Chlorocebus sabaeus ZNF281 – Zinc finger protein 281

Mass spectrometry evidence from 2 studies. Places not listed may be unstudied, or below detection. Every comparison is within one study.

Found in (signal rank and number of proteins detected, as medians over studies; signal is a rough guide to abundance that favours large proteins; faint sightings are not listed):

Vero E6 cells  no. 4000 of 6100 (1 study)
Vero E6 cells (Chlorocebus sabaeus with Severe acute respiratory syndrome coronavirus 2)  no. 4200 of 6100 (1 study)
COS-7 cells  no. 5000 of 7900 (1 study)